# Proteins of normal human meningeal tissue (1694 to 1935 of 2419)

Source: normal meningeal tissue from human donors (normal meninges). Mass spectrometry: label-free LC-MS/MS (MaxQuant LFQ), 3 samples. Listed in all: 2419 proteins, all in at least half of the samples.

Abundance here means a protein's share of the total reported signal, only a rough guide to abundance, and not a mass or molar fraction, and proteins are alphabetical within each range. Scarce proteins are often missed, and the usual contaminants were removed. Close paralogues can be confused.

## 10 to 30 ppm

| gene | name |
| --- | --- |
| ACOT1/ACOT2 | Acyl-coenzyme A thioesterase 1 |
| ACYP1 | Acylphosphatase-1 |
| AFG3L2 | Mitochondrial inner membrane m-AAA protease component AFG3L2 |
| AP3S1 | AP-3 complex subunit sigma-1 |
| ARF5 | ADP-ribosylation factor 5 |
| BANF1 | Barrier-to-autointegration factor |
| BCAP29 | B-cell receptor-associated protein 29 |
| BLMH | Bleomycin hydrolase |
| BST2 | Bone marrow stromal antigen 2 |
| BTF3 | Transcription factor BTF3 |
| C8B | Complement component C8 beta chain |
| CACNA2D2 | Voltage-dependent calcium channel subunit alpha-2/delta-2 |
| CALU | Calumenin |
| CAVIN2 | Caveolae-associated protein 2 |
| CD5L | CD5 antigen-like |
| COPS2 | COP9 signalosome complex subunit 2 |
| CPQ | Carboxypeptidase Q |
| CPVL | Probable serine carboxypeptidase CPVL |
| CTSG | Cathepsin G |
| DIAPH1 | Protein diaphanous homolog 1 |
| DPP10 | Inactive dipeptidyl peptidase 10 |
| ECHDC1 | Ethylmalonyl-CoA decarboxylase |
| EIF3I | Eukaryotic translation initiation factor 3 subunit I |
| EMC2 | ER membrane protein complex subunit 2 |
| EML1 | Echinoderm microtubule-associated protein-like 1 |
| ERBIN | Erbin |
| FAM3C | Protein FAM3C |
| FIS1 | Mitochondrial fission 1 protein |
| FKBP8 | Peptidyl-prolyl cis-trans isomerase FKBP8 |
| FUBP1 | Far upstream element-binding protein 1 |
| FUS | RNA-binding protein FUS |
| GSPT1 | Eukaryotic peptide chain release factor GTP-binding subunit ERF3A |
| GTF2I | General transcription factor II-I |
| HDGF | Hepatoma-derived growth factor |
| HMOX1 | Heme oxygenase 1 |
| HNRNPUL2 | Heterogeneous nuclear ribonucleoprotein U-like protein 2 |
| HPCA | Neuron-specific calcium-binding protein hippocalcin |
| HSPB6 | Heat shock protein beta-6 |
| IL18 | Interleukin-18 |
| ILVBL | 2-hydroxyacyl-CoA lyase 2 |
| ITGB5 | Integrin beta-5 |
| KPNA4 | Importin subunit alpha-3 |
| LLGL1 | Lethal(2) giant larvae protein homolog 1 |
| M6PR | Cation-dependent mannose-6-phosphate receptor |
| MATR3 | Matrin-3 |
| MECR | Enoyl-[acyl-carrier-protein] reductase, mitochondrial |
| MUSTN1 | Musculoskeletal embryonic nuclear protein 1 |
| MYO6 | Unconventional myosin-VI |
| NDUFA11 | NADH dehydrogenase [ubiquinone] 1 alpha subcomplex subunit 11 |
| NFS1 | Cysteine desulfurase |
| NIPBL | Nipped-B-like protein |
| OPLAH | 5-oxoprolinase |
| OSTF1 | Osteoclast-stimulating factor 1 |
| PCBP1 | Poly(rC)-binding protein 1 |
| PDE1A | Dual specificity calcium/calmodulin-dependent 3',5'-cyclic nucleotide phosphodiesterase 1A |
| PIP4K2A | Phosphatidylinositol 5-phosphate 4-kinase type-2 alpha |
| PKLR | Pyruvate kinase PKLR |
| PLIN3 | Perilipin-3 |
| PPM1A | Protein phosphatase 1A |
| PPM1H | Protein phosphatase 1H |
| PPP1CA | Serine/threonine-protein phosphatase PP1-alpha catalytic subunit |
| PRKRA | Interferon-inducible double-stranded RNA-dependent protein kinase activator A |
| PRPS2 | Ribose-phosphate pyrophosphokinase 2 |
| PRTN3 | Myeloblastin |
| PSMC3 | 26S proteasome regulatory subunit 6A |
| PSMC4 | 26S proteasome regulatory subunit 6B |
| PSMD9 | 26S proteasome non-ATPase regulatory subunit 9 |
| PTPN23 | Tyrosine-protein phosphatase non-receptor type 23 |
| PVALB | Parvalbumin alpha |
| RBM8A | RNA-binding protein 8A |
| RCN1 | Reticulocalbin-1 |
| RGN | Regucalcin |
| RRAS2 | Ras-related protein R-Ras2 |
| SEC13 | Protein SEC13 homolog |
| SEC23A | Protein transport protein Sec23A |
| SLC22A8 | Organic anion transporter 3 |
| SLK | STE20-like serine/threonine-protein kinase |
| SMC1A | Structural maintenance of chromosomes protein 1A |
| SNRNP200 | U5 small nuclear ribonucleoprotein 200 kDa helicase |
| STK4/STK3 | Serine/threonine-protein kinase 4 |
| TINAGL1 | Tubulointerstitial nephritis antigen-like |
| TIPRL | TIP41-like protein |
| TMEM43 | Transmembrane protein 43 |
| TNS1 | Tensin-1 |
| TOP1 | DNA topoisomerase 1 |
| UCHL3 | Ubiquitin carboxyl-terminal hydrolase isozyme L3 |

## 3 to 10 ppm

| gene | name |
| --- | --- |
| ABI2 | Abl interactor 2 |
| ACADS | Short-chain specific acyl-CoA dehydrogenase, mitochondrial |
| ACY1 | Aminoacylase-1 |
| AP3D1 | AP-3 complex subunit delta-1 |
| ARRB1 | Beta-arrestin-1 |
| ASPH | Aspartyl/asparaginyl beta-hydroxylase |
| BAIAP2 | BAR/IMD domain-containing adapter protein 2 |
| C8A | Complement component C8 alpha chain |
| CASK | Peripheral plasma membrane protein CASK |
| CCS | Copper chaperone for superoxide dismutase |
| CFAP54 | Cilia- and flagella-associated protein 54 |
| CFI | Complement factor I |
| CHMP6 | Charged multivesicular body protein 6 |
| CHP1 | Calcineurin B homologous protein 1 |
| CISD2 | CDGSH iron-sulfur domain-containing protein 2 |
| CNTN2 | Contactin-2 |
| COPB1 | Coatomer subunit beta |
| CORO7 | Coronin-7 |
| CPXM1 | Probable carboxypeptidase X1 |
| CSNK2A1/CSNK2A3 | Casein kinase II subunit alpha |
| CTSZ | Cathepsin Z |
| CTTN | Src substrate cortactin |
| CYBB | NADPH oxidase 2 |
| CYP1B1 | Cytochrome P450 1B1 |
| DDX19B | ATP-dependent RNA helicase DDX19B |
| DLG1 | Disks large homolog 1 |
| DNAJA2 | DnaJ homolog subfamily A member 2 |
| DOCK7 | Dedicator of cytokinesis protein 7 |
| ECE1 | Endothelin-converting enzyme 1 |
| EGFR | Epidermal growth factor receptor |
| EIF1/EIF1B | Eukaryotic translation initiation factor 1 |
| EIF1AX/EIF1AY | Eukaryotic translation initiation factor 1A, X-chromosomal |
| EIF2B1 | Translation initiation factor eIF2B subunit alpha |
| EIF3E | Eukaryotic translation initiation factor 3 subunit E |
| EIF3H | Eukaryotic translation initiation factor 3 subunit H |
| EIF3J | Eukaryotic translation initiation factor 3 subunit J |
| EIF4E | Eukaryotic translation initiation factor 4E |
| EIF6 | Eukaryotic translation initiation factor 6 |
| EXOC3 | Exocyst complex component 3 |
| FAM120A | Constitutive coactivator of PPAR-gamma-like protein 1 |
| FXN | Frataxin, mitochondrial |
| GCSH | Glycine cleavage system H protein, mitochondrial |
| GGH | Gamma-glutamyl hydrolase |
| GMPPB | Mannose-1-phosphate guanylyltransferase catalytic subunit beta |
| GNPDA2 | Glucosamine-6-phosphate deaminase 2 |
| GOLGA3 | Golgin subfamily A member 3 |
| GSTM5 | Glutathione S-transferase Mu 5 |
| GSTT1 | Glutathione S-transferase theta-1 |
| GUK1 | Guanylate kinase |
| HAAO | 3-hydroxyanthranilate 3,4-dioxygenase |
| HDGFL3 | Hepatoma-derived growth factor-related protein 3 |
| HEXA | Beta-hexosaminidase subunit alpha |
| HMBS | Porphobilinogen deaminase |
| HNRNPH3 | Heterogeneous nuclear ribonucleoprotein H3 |
| ICAM1 | Intercellular adhesion molecule 1 |
| IGFBP7 | Insulin-like growth factor-binding protein 7 |
| IGHV5-51 | MS-D4 heavy chain variable region |
| IPO7 | Importin-7 |
| ITGA2B | Integrin alpha-IIb |
| KCNA2/KCNA1/KCNA3 | Potassium voltage-gated channel subfamily A member 2 |
| KPNA3 | Importin subunit alpha-4 |
| LARS1 | Leucine--tRNA ligase, cytoplasmic |
| LIN7A | Protein lin-7 homolog A |
| LPAR1 | Lysophosphatidic acid receptor 1 |
| MPP1 | 55 kDa erythrocyte membrane protein |
| MPZL1 | Myelin protein zero-like protein 1 |
| MSI2 | RNA-binding protein Musashi homolog 2 |
| MYL6B | Myosin light chain 6B |
| MYO1D | Unconventional myosin-Id |
| NAE1 | NEDD8-activating enzyme E1 regulatory subunit |
| NDUFAF2 | NADH dehydrogenase [ubiquinone] 1 alpha subcomplex assembly factor 2 |
| NDUFAF3 | NADH dehydrogenase [ubiquinone] 1 alpha subcomplex assembly factor 3 |
| NHLRC2 | NHL repeat-containing protein 2 |
| NIF3L1 | NIF3-like protein 1 |
| NLGN2 | Neuroligin-2 |
| NOMO1/NOMO3/NOMO2 | BOS complex subunit NOMO1 |
| NQO1 | NAD(P)H dehydrogenase [quinone] 1 |
| NRXN1 | Neurexin-1 |
| NUP93 | Nuclear pore complex protein Nup93 |
| OCIAD1 | OCIA domain-containing protein 1 |
| PAK2 | Serine/threonine-protein kinase PAK 2 |
| PCBD1 | Pterin-4-alpha-carbinolamine dehydratase |
| PCSK1N | ProSAAS |
| PCYT2 | Ethanolamine-phosphate cytidylyltransferase |
| PDCD10 | Programmed cell death protein 10 |
| PDP1 | [Pyruvate dehydrogenase [acetyl-transferring]]-phosphatase 1, mitochondrial |
| PDPR | Pyruvate dehydrogenase phosphatase regulatory subunit, mitochondrial |
| PDS5B | Sister chromatid cohesion protein PDS5 homolog B |
| PEF1 | Peflin |
| PGP | Glycerol-3-phosphate phosphatase |
| PICALM | Phosphatidylinositol-binding clathrin assembly protein |
| PIR | Pirin |
| PLAA | Phospholipase A-2-activating protein |
| PLAT | Tissue-type plasminogen activator |
| PLXNC1 | Plexin-C1 |
| PMVK | Phosphomevalonate kinase |
| PPIL3 | Peptidyl-prolyl cis-trans isomerase-like 3 |
| PPP1R1B | Protein phosphatase 1 regulatory subunit 1B |
| PPP2R5D | Serine/threonine-protein phosphatase 2A 56 kDa regulatory subunit delta isoform |
| PRPF8 | Pre-mRNA-processing-splicing factor 8 |
| PRPSAP1 | Phosphoribosyl pyrophosphate synthase-associated protein 1 |
| PRRT2 | Proline-rich transmembrane protein 2 |
| PRXL2B | Prostamide/prostaglandin F synthase |
| PSMC2 | 26S proteasome regulatory subunit 7 |
| PTPRA | Receptor-type tyrosine-protein phosphatase alpha |
| PUDP | Pseudouridine-5'-phosphatase |
| RAB27B | Ras-related protein Rab-27B |
| RAB34 | Ras-related protein Rab-34 |
| RDH14 | Retinol dehydrogenase 14 |
| RECQL | ATP-dependent DNA helicase Q1 |
| RFTN1 | Raftlin |
| RNASET2 | Ribonuclease T2 |
| RPL32 | Large ribosomal subunit protein eL32 |
| RPS28 | Small ribosomal subunit protein eS28 |
| RTRAF | RNA transcription, translation and transport factor protein |
| SAA4 | Serum amyloid A-4 protein |
| SCO1 | Protein SCO1 homolog, mitochondrial |
| SCP2 | Sterol carrier protein 2 |
| SEC61A1/SEC61A2 | Protein transport protein Sec61 subunit alpha isoform 1 |
| SEC62 | Translocation protein SEC62 |
| SEPTIN10 | Septin-10 |
| SLC22A3 | Solute carrier family 22 member 3 |
| SLC25A24 | Mitochondrial adenyl nucleotide antiporter SLC25A24 |
| SLC39A14 | Metal cation symporter ZIP14 |
| SLC4A2 | Anion exchange protein 2 |
| SMARCC2 | SWI/SNF complex subunit SMARCC2 |
| SNRPD3 | Small nuclear ribonucleoprotein Sm D3 |
| SPAG9 | C-Jun-amino-terminal kinase-interacting protein 4 |
| SPCS3 | Signal peptidase complex subunit 3 |
| SPR | Sepiapterin reductase |
| SPRYD4 | SPRY domain-containing protein 4 |
| SRP9 | Signal recognition particle 9 kDa protein |
| SRSF2 | Serine/arginine-rich splicing factor 2 |
| STT3B | Dolichyl-diphosphooligosaccharide--protein glycosyltransferase subunit STT3B |
| TKFC | Triokinase/FMN cyclase |
| TMED2 | Transmembrane emp24 domain-containing protein 2 |
| TMED7 | Transmembrane emp24 domain-containing protein 7 |
| TMEM205 | Transmembrane protein 205 |
| TOMM40 | Mitochondrial import receptor subunit TOM40 homolog |
| TSC22D1 | TSC22 domain family protein 1 |
| TTLL12 | Tubulin--tyrosine ligase-like protein 12 |
| TWF1 | Twinfilin-1 |
| TYMP | Thymidine phosphorylase |
| UBA3 | NEDD8-activating enzyme E1 catalytic subunit |
| UBE2O | (E3-independent) E2 ubiquitin-conjugating enzyme |
| UBE2V2 | Ubiquitin-conjugating enzyme E2 variant 2 |
| UPF1 | Regulator of nonsense transcripts 1 |
| VAMP8 | Vesicle-associated membrane protein 8 |
| VAPB | Vesicle-associated membrane protein-associated protein B/C |
| VASN | Vasorin |
| VCAM1 | Vascular cell adhesion protein 1 |
| VGF | Neurosecretory protein VGF |
| VPS16 | Vacuolar protein sorting-associated protein 16 homolog |
| WBP2 | WW domain-binding protein 2 |
| YARS1 | Tyrosine--tRNA ligase, cytoplasmic |
| YBX3 | Y-box-binding protein 3 |